XP_020936002.1 ribosomal protein S6 kinase alpha-3 isoform X1 in Sus scrofa

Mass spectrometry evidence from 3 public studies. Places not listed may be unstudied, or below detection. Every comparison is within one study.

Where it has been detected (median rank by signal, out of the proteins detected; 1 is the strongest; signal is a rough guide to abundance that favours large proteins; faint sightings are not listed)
• muscle satellite cells	rank 550 of 2700 (1 study)
• skeletal muscle (upper arm)	rank 720 of 1600 (1 study)
• skeletal muscle (thigh)	rank 760 of 1700 (1 study)
• skeletal muscle	rank 1100 of 1800 (2 studies, 880 to 1400)